myo18aa – Myosin XVIIIAa, Danio rerio

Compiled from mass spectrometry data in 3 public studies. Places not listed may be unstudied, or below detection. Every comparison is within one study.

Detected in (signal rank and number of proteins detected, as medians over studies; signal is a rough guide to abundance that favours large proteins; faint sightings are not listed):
• larval trunk	no. 2200 of 5700 (1 study)
• ventricle	no. 2200 of 5000 (1 study)
• embryo	no. 3200 of 7700 (1 study)
• atrium	no. 2700 of 5300 (1 study)